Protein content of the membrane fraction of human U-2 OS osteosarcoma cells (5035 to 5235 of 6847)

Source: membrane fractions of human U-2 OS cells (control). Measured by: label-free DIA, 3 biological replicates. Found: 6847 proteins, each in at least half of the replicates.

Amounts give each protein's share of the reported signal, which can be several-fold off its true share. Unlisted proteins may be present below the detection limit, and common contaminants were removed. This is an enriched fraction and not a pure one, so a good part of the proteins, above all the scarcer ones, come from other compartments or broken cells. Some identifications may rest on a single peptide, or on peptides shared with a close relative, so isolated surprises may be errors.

  SPIN1 (Spindlin-1) [Q9Y657] [8.2 ppm]
  MSI1 (RNA-binding protein Musashi homolog 1) [O43347] [8.2 ppm]
  PEX13 (Peroxisomal membrane protein PEX13) [Q92968] [8.2 ppm]
  KRBOX1 (KRAB domain-containing protein 1) [C9JBD0] [8.2 ppm, detected in 2 of 3]
  MMADHC (Cobalamin trafficking protein CblD) [Q9H3L0] [8.2 ppm]
  ICMT (Protein-S-isoprenylcysteine O-methyltransferase) [O60725] [8.2 ppm]
  ATP8B2 (Phospholipid-transporting ATPase ID) [P98198] [8.2 ppm]
  PPP2R1B (Serine/threonine-protein phosphatase 2A 65 kDa regulatory subunit A beta isoform) [P30154] [8.2 ppm]
  SLC25A29 (Mitochondrial basic amino acids transporter) [Q8N8R3] [8.2 ppm]
  CNOT6 (CCR4-NOT transcription complex subunit 6) [Q9ULM6] [8.2 ppm]
  C2orf88 (Small membrane A-kinase anchor protein) [Q9BSF0] [8.1 ppm]
  SRSF4 (Serine/arginine-rich splicing factor 4) [Q08170] [8.1 ppm]
  CDK2AP1 (Cyclin-dependent kinase 2-associated protein 1) [O14519] [8.1 ppm]
  KMT2D (Histone-lysine N-methyltransferase 2D) [O14686] [8.1 ppm]
  CHST6 (Carbohydrate sulfotransferase 6) [Q9GZX3] [8.1 ppm]
  LRRC56 (Leucine-rich repeat-containing protein 56) [Q8IYG6] [8.1 ppm, detected in 2 of 3]
  LMTK2 (Serine/threonine-protein kinase LMTK2) [Q8IWU2] [8.1 ppm]
  EFEMP1 (EGF-containing fibulin-like extracellular matrix protein 1) [Q12805] [8.1 ppm]
  PPP1R15B (Protein phosphatase 1 regulatory subunit 15B) [Q5SWA1] [8.1 ppm]
  CCPG1 (Cell cycle progression protein 1) [Q9ULG6] [8.1 ppm]
  BNIP2 (BCL2/adenovirus E1B 19 kDa protein-interacting protein 2) [Q12982] [8.1 ppm]
  POLR2H (DNA-directed RNA polymerases I, II, and III subunit RPABC3) [P52434] [8.1 ppm]
  PHF6 (PHD finger protein 6) [Q8IWS0] [8.1 ppm, detected in 2 of 3]
  ARFIP1 (Arfaptin-1) [P53367] [8.1 ppm]
  FLRT3 (Leucine-rich repeat transmembrane protein FLRT3) [Q9NZU0] [8.1 ppm]
  DLGAP4 (Disks large-associated protein 4) [Q9Y2H0] [8.1 ppm]
  SLC35C2 (Solute carrier family 35 member C2) [Q9NQQ7] [8.1 ppm]
  EFHD1 (EF-hand domain-containing protein D1) [Q9BUP0] [8 ppm, detected in 2 of 3]
  CDC42BPA (Serine/threonine-protein kinase MRCK alpha) [Q5VT25] [8 ppm]
  ZHX2 (Zinc fingers and homeoboxes protein 2) [Q9Y6X8] [8 ppm]
  RNF149 (E3 ubiquitin-protein ligase RNF149) [Q8NC42] [8 ppm]
  RBM44 (RNA-binding protein 44) [Q6ZP01] [8 ppm]
  CCNC (Cyclin-C) [P24863] [8 ppm]
  VANGL2 (Vang-like protein 2) [Q9ULK5] [8 ppm]
  NAGPA (N-acetylglucosamine-1-phosphodiester alpha-N-acetylglucosaminidase) [Q9UK23] [8 ppm]
  RNF214 (RING finger protein 214) [Q8ND24] [8 ppm]
  ZBTB1 (Zinc finger and BTB domain-containing protein 1) [Q9Y2K1] [8 ppm]
  COG3 (Conserved oligomeric Golgi complex subunit 3) [Q96JB2] [8 ppm]
  MBTPS1 (Membrane-bound transcription factor site-1 protease) [Q14703] [8 ppm]
  PLEKHM2 (Pleckstrin homology domain-containing family M member 2) [Q8IWE5] [8 ppm]
  CENPVL3 (Centromere protein V-like protein 3) [A0A0U1RRI6] [8 ppm]
  IL13RA2 (Interleukin-13 receptor subunit alpha-2) [Q14627] [8 ppm]
  CLK1 (Dual specificity protein kinase CLK1) [P49759] [8 ppm]
  TOP3A (DNA topoisomerase 3-alpha) [Q13472] [8 ppm]
  PHF1 (PHD finger protein 1) [O43189] [8 ppm]
  ANKRD13A (Ankyrin repeat domain-containing protein 13A) [Q8IZ07] [8 ppm]
  MGA (MAX gene-associated protein) [Q8IWI9] [8 ppm]
  MARK2 (Serine/threonine-protein kinase MARK2) [Q7KZI7] [8 ppm]
  DRAM2 (DNA damage-regulated autophagy modulator protein 2) [Q6UX65] [7.9 ppm]
  AKT2 (RAC-beta serine/threonine-protein kinase) [P31751] [7.9 ppm]
  RFLNB (Refilin-B) [Q8N5W9] [7.9 ppm]
  GTF2F1 (General transcription factor IIF subunit 1) [P35269] [7.9 ppm]
  CCZ1B/CCZ1 (Vacuolar fusion protein CCZ1 homolog B) [P86790] [7.9 ppm]
  DZIP3 (E3 ubiquitin-protein ligase DZIP3) [Q86Y13] [7.9 ppm]
  EIF4ENIF1 (Eukaryotic translation initiation factor 4E transporter) [Q9NRA8] [7.9 ppm]
  ROCK1 (Rho-associated protein kinase 1) [Q13464] [7.9 ppm]
  ABCC3 (ATP-binding cassette sub-family C member 3) [O15438] [7.9 ppm, detected in 2 of 3]
  SEC22A (Vesicle-trafficking protein SEC22a) [Q96IW7] [7.9 ppm]
  H1-1 (Histone H1.1) [Q02539] [7.9 ppm]
  KIFC3 (Kinesin-like protein KIFC3) [Q9BVG8] [7.8 ppm]
  PIR (Pirin) [O00625] [7.8 ppm]
  FSAF1 (40S small subunit processome assembly factor 1) [Q8NDD1] [7.8 ppm]
  RTF1 (RNA polymerase-associated protein RTF1 homolog) [Q92541] [7.8 ppm]
  DENND2B (DENN domain-containing protein 2B) [P78524] [7.8 ppm]
  FOCAD (Focadhesin) [Q5VW36] [7.8 ppm]
  CORO2B (Coronin-2B) [Q9UQ03] [7.8 ppm]
  URI1 (Unconventional prefoldin RPB5 interactor 1) [O94763] [7.8 ppm]
  NELFE (Negative elongation factor E) [P18615] [7.8 ppm]
  TLE3 (Transducin-like enhancer protein 3) [Q04726] [7.8 ppm]
  TSPAN13 (Tetraspanin-13) [O95857] [7.8 ppm]
  COL6A3 (Collagen alpha-3(VI) chain) [P12111] [7.8 ppm]
  WRN (Bifunctional 3'-5' exonuclease/ATP-dependent helicase WRN) [Q14191] [7.8 ppm]
  KIAA1191 (Putative monooxygenase p33MONOX) [Q96A73] [7.8 ppm]
  SYF2 (Pre-mRNA-splicing factor SYF2) [O95926] [7.8 ppm]
  ABLIM2 (Actin-binding LIM protein 2) [Q6H8Q1] [7.8 ppm, detected in 2 of 3]
  JAM2 (Junctional adhesion molecule B) [P57087] [7.8 ppm]
  GFER (FAD-linked sulfhydryl oxidase ALR) [P55789] [7.8 ppm]
  MROH1 (Maestro heat-like repeat-containing protein family member 1) [Q8NDA8] [7.7 ppm]
  ARID4A (AT-rich interactive domain-containing protein 4A) [P29374] [7.7 ppm]
  ARMCX1 (Armadillo repeat-containing X-linked protein 1) [Q9P291] [7.7 ppm]
  PLK2 (Serine/threonine-protein kinase PLK2) [Q9NYY3] [7.7 ppm]
  WDHD1 (WD repeat and HMG-box DNA-binding protein 1) [O75717] [7.7 ppm]
  BACH2 (Transcription regulator protein BACH2) [Q9BYV9] [7.7 ppm, detected in 2 of 3]
  BPTF (Nucleosome-remodeling factor subunit BPTF) [Q12830] [7.7 ppm]
  JADE1 (Protein Jade-1) [Q6IE81] [7.7 ppm]
  FLCN (Folliculin) [Q8NFG4] [7.7 ppm]
  FAM241B (Protein FAM241B) [Q96D05] [7.7 ppm]
  PLCG1 (1-phosphatidylinositol 4,5-bisphosphate phosphodiesterase gamma-1) [P19174] [7.7 ppm]
  USP22 (Ubiquitin carboxyl-terminal hydrolase 22) [Q9UPT9] [7.7 ppm]
  IPO11 (Importin-11) [Q9UI26] [7.7 ppm]
  MAD2L2 (Mitotic spindle assembly checkpoint protein MAD2B) [Q9UI95] [7.6 ppm]
  OR56A4 (Olfactory receptor 56A4) [Q8NGH8] [7.6 ppm, detected in 2 of 3]
  MT-ND3 (NADH-ubiquinone oxidoreductase chain 3) [P03897] [7.6 ppm]
  STAT2 (Signal transducer and activator of transcription 2) [P52630] [7.6 ppm]
  TGFBR1 (TGF-beta receptor type-1) [P36897] [7.6 ppm]
  TAB1 (TGF-beta-activated kinase 1 and MAP3K7-binding protein 1) [Q15750] [7.6 ppm]
  DAPK3 (Death-associated protein kinase 3) [O43293] [7.6 ppm]
  RO60 (RNA-binding protein RO60) [P10155] [7.6 ppm, detected in 2 of 3]
  EXT1 (Exostosin-1) [Q16394] [7.6 ppm, detected in 2 of 3]
  WBP4 (WW domain-binding protein 4) [O75554] [7.6 ppm, detected in 2 of 3]
  ALG13 (UDP-N-acetylglucosamine transferase subunit ALG13) [Q9NP73] [7.6 ppm]
  MLYCD (Malonyl-CoA decarboxylase, mitochondrial) [O95822] [7.6 ppm]
  NDUFAF6 (NADH dehydrogenase (ubiquinone) complex I, assembly factor 6) [Q330K2] [7.6 ppm]
  ZDHHC3 (Palmitoyltransferase ZDHHC3) [Q9NYG2] [7.6 ppm]
  KIF13B (Kinesin-like protein KIF13B) [Q9NQT8] [7.6 ppm]
  MRI1 (Methylthioribose-1-phosphate isomerase) [Q9BV20] [7.6 ppm]
  MUL1 (Mitochondrial ubiquitin ligase activator of NFKB 1) [Q969V5] [7.6 ppm]
  CCNT1 (Cyclin-T1) [O60563] [7.6 ppm]
  MANEA (Glycoprotein endo-alpha-1,2-mannosidase) [Q5SRI9] [7.6 ppm, detected in 2 of 3]
  TTC5 (Tetratricopeptide repeat protein 5) [Q8N0Z6] [7.6 ppm]
  CKMT1A (Creatine kinase U-type, mitochondrial) [P12532] [7.6 ppm]
  ARHGEF6 (Rho guanine nucleotide exchange factor 6) [Q15052] [7.5 ppm]
  SERPINB7 (Serpin B7) [O75635] [7.5 ppm]
  POGLUT2 (Protein O-glucosyltransferase 2) [Q6UW63] [7.5 ppm]
  RAPGEF2 (Rap guanine nucleotide exchange factor 2) [Q9Y4G8] [7.5 ppm, detected in 2 of 3]
  VMA12 (Vacuolar ATPase assembly protein VMA12) [Q8N511] [7.5 ppm]
  NT5DC1 (5'-nucleotidase domain-containing protein 1) [Q5TFE4] [7.5 ppm]
  CZIB (CXXC motif containing zinc binding protein) [Q9NWV4] [7.5 ppm]
  STRA6 (Receptor for retinol uptake STRA6) [Q9BX79] [7.5 ppm]
  MKRN2 (E3 ubiquitin-protein ligase makorin-2) [Q9H000] [7.5 ppm]
  FYCO1 (FYVE and coiled-coil domain-containing protein 1) [Q9BQS8] [7.5 ppm]
  WDR48 (WD repeat-containing protein 48) [Q8TAF3] [7.5 ppm]
  CHRM2 (Muscarinic acetylcholine receptor M2) [P08172] [7.5 ppm, detected in 2 of 3]
  PCDHB5 (Protocadherin beta-5) [Q9Y5E4] [7.5 ppm]
  CASP4 (Caspase-4) [P49662] [7.5 ppm]
  RNF167 (E3 ubiquitin-protein ligase RNF167) [Q9H6Y7] [7.5 ppm]
  ANKRD27 (Ankyrin repeat domain-containing protein 27) [Q96NW4] [7.5 ppm]
  RTKN (Rhotekin) [Q9BST9] [7.5 ppm, detected in 2 of 3]
  INPPL1 (Phosphatidylinositol 3,4,5-trisphosphate 5-phosphatase 2) [O15357] [7.4 ppm]
  ETFRF1 (Electron transfer flavoprotein regulatory factor 1) [Q6IPR1] [7.4 ppm]
  RELCH (RAB11-binding protein RELCH) [Q9P260] [7.4 ppm]
  FMNL3 (Formin-like protein 3) [Q8IVF7] [7.4 ppm]
  LZTFL1 (Leucine zipper transcription factor-like protein 1) [Q9NQ48] [7.4 ppm]
  PFAS (Phosphoribosylformylglycinamidine synthase) [O15067] [7.4 ppm]
  Q9BTK2 (Putative uncharacterized protein LOC642776) [7.4 ppm]
  CD99 (CD99 antigen) [P14209] [7.4 ppm]
  RNF13 (E3 ubiquitin-protein ligase RNF13) [O43567] [7.4 ppm]
  PIGBOS1 (Protein PIGBOS1) [A0A0B4J2F0] [7.4 ppm]
  NAB2 (NGFI-A-binding protein 2) [Q15742] [7.4 ppm]
  APH1A (Gamma-secretase subunit APH-1A) [Q96BI3] [7.4 ppm]
  NFYB (Nuclear transcription factor Y subunit beta) [P25208] [7.3 ppm]
  OSGEP (tRNA N6-adenosine threonylcarbamoyltransferase) [Q9NPF4] [7.3 ppm]
  STARD9 (StAR-related lipid transfer protein 9) [Q9P2P6] [7.3 ppm]
  CHST12 (Carbohydrate sulfotransferase 12) [Q9NRB3] [7.3 ppm]
  UGDH (UDP-glucose 6-dehydrogenase) [O60701] [7.3 ppm]
  EQTN (Equatorin) [Q9NQ60] [7.3 ppm, detected in 2 of 3]
  VPS36 (Vacuolar protein-sorting-associated protein 36) [Q86VN1] [7.3 ppm]
  SLC25A38 (Mitochondrial glycine transporter) [Q96DW6] [7.3 ppm]
  GTF3C4 (General transcription factor 3C polypeptide 4) [Q9UKN8] [7.3 ppm]
  SLC18A2 (Synaptic vesicular amine transporter) [Q05940] [7.3 ppm]
  TINAGL1 (Tubulointerstitial nephritis antigen-like) [Q9GZM7] [7.3 ppm]
  SEMA4B (Semaphorin-4B) [Q9NPR2] [7.3 ppm]
  TIMM10B (Mitochondrial import inner membrane translocase subunit Tim10 B) [Q9Y5J6] [7.2 ppm]
  ARIH1 (E3 ubiquitin-protein ligase ARIH1) [Q9Y4X5] [7.2 ppm]
  DERPC (Decreased expression in renal and prostate cancer protein) [P0CG12] [7.2 ppm]
  PDK3 ([Pyruvate dehydrogenase (acetyl-transferring)] kinase isozyme 3, mitochondrial) [Q15120] [7.2 ppm]
  COL2A1 (Collagen alpha-1(II) chain) [P02458] [7.2 ppm]
  ZNF165 (Zinc finger protein 165) [P49910] [7.2 ppm, detected in 2 of 3]
  TGM2 (Protein-glutamine gamma-glutamyltransferase 2) [P21980] [7.2 ppm]
  TBC1D1 (TBC1 domain family member 1) [Q86TI0] [7.2 ppm]
  FURIN (Furin) [P09958] [7.2 ppm]
  TMEM131 (Transmembrane protein 131) [Q92545] [7.2 ppm]
  VPS26B (Vacuolar protein sorting-associated protein 26B) [Q4G0F5] [7.2 ppm]
  NAA35 (N-alpha-acetyltransferase 35, NatC auxiliary subunit) [Q5VZE5] [7.2 ppm]
  IFNA1 (Interferon alpha-1/13) [P01562] [7.2 ppm]
  DNAL1 (Dynein axonemal light chain 1) [Q4LDG9] [7.2 ppm]
  SNX16 (Sorting nexin-16) [P57768] [7.2 ppm]
  ALPG (Alkaline phosphatase, germ cell type) [P10696] [7.2 ppm]
  TMEM98 (Transmembrane protein 98) [Q9Y2Y6] [7.2 ppm]
  SLC25A42 (Mitochondrial coenzyme A transporter SLC25A42) [Q86VD7] [7.2 ppm]
  P2RX4 (P2X purinoceptor 4) [Q99571] [7.2 ppm]
  MTERF1 (Transcription termination factor 1, mitochondrial) [Q99551] [7.2 ppm]
  LRRC15 (Leucine-rich repeat-containing protein 15) [Q8TF66] [7.2 ppm]
  PDCD2 (Programmed cell death protein 2) [Q16342] [7.1 ppm]
  MNT (Max-binding protein MNT) [Q99583] [7.1 ppm, detected in 2 of 3]
  SGCB (Beta-sarcoglycan) [Q16585] [7.1 ppm]
  PDP2 ([Pyruvate dehydrogenase [acetyl-transferring]]-phosphatase 2, mitochondrial) [Q9P2J9] [7.1 ppm]
  ESCO2 (N-acetyltransferase ESCO2) [Q56NI9] [7.1 ppm]
  UBL5 (Ubiquitin-like protein 5) [Q9BZL1] [7.1 ppm]
  IRF3 (Interferon regulatory factor 3) [Q14653] [7.1 ppm]
  PPM1B (Protein phosphatase 1B) [O75688] [7.1 ppm, detected in 2 of 3]
  NME7 (Nucleoside diphosphate kinase homolog 7) [Q9Y5B8] [7.1 ppm]
  TSPYL4 (Testis-specific Y-encoded-like protein 4) [Q9UJ04] [7.1 ppm, detected in 2 of 3]
  ANKHD1 (Ankyrin repeat and KH domain-containing protein 1) [Q8IWZ3] [7.1 ppm, detected in 2 of 3]
  SMIM8 (Small integral membrane protein 8) [Q96KF7] [7.1 ppm]
  SLC39A1 (Zinc transporter ZIP1) [Q9NY26] [7.1 ppm]
  DCAF8 (DDB1- and CUL4-associated factor 8) [Q5TAQ9] [7.1 ppm]
  PAPSS2 (Bifunctional 3'-phosphoadenosine 5'-phosphosulfate synthase 2) [O95340] [7.1 ppm]
  NSRP1 (Nuclear speckle splicing regulatory protein 1) [Q9H0G5] [7.1 ppm]
  SAC3D1 (SAC3 domain-containing protein 1) [A6NKF1] [7.1 ppm]
  PROKR2 (Prokineticin receptor 2) [Q8NFJ6] [7 ppm, detected in 2 of 3]
  CREB1 (Cyclic AMP-responsive element-binding protein 1) [P16220] [7 ppm]
  MTHFSD (Methenyltetrahydrofolate synthase domain-containing protein) [Q2M296] [7 ppm, detected in 2 of 3]
  FARP2 (FERM, ARHGEF and pleckstrin domain-containing protein 2) [O94887] [7 ppm]
  AFF4 (AF4/FMR2 family member 4) [Q9UHB7] [7 ppm]
  RELA (Transcription factor p65) [Q04206] [7 ppm]
  PPP6R3 (Serine/threonine-protein phosphatase 6 regulatory subunit 3) [Q5H9R7] [7 ppm]
  GRIPAP1 (GRIP1-associated protein 1) [Q4V328] [7 ppm]
  MCMBP (Mini-chromosome maintenance complex-binding protein) [Q9BTE3] [7 ppm]
  CTSV (Cathepsin L2) [O60911] [7 ppm]
  UBR5 (E3 ubiquitin-protein ligase UBR5) [O95071] [7 ppm]